gatd3 Glutamine amidotransferase-like class 1 domain-containing protein 3, mitochondrial in Danio rerio [F1QCN0]

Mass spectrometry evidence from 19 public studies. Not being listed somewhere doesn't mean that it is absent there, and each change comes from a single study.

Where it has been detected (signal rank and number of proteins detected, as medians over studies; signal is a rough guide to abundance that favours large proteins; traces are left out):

- ventricle  #240 of 5000 (1 study)
- atrium  #260 of 5300 (1 study)
- retina  #140 of 1300 (1 study)
- liver  #290 of 5200 (1 study)
- brain  #110 of 800 (1 study)
- sperm  #350 of 4700 (1 study)
- eye  #310 of 2700 (1 study)
- heart atrium  #260 of 830 (1 study)
- telencephalon  #260 of 700 (1 study)
- embryo  #850 of 5700 (2 studies, 440 to 1300)
- heart  #390 of 1200 (1 study)
- medulla oblongata  #280 of 580 (1 study)
- larval trunk  #880 of 5700 (1 study)
- tectum and habenula  #320 of 720 (1 study)
- heart ventricle  #260 of 440 (1 study)
- larva  #1200 of 3700 (2 studies, 850 to 1500)
- testis  #700 of 1100 (1 study)
- endothelial cells  #1100 of 2000 (1 study)
- PAC2 cells  #2200 of 6400 (1 study)

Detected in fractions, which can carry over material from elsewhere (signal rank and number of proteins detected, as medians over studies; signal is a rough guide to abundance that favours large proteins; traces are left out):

- skeletal muscle, mitochondria  #100 of 1100 (1 study)
- retina photoreceptors, outer segments  #180 of 1000 (1 study)

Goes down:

- whole eyes of adult zebrafish | bbs1 knockout vs wild type | 1.8× (n=4)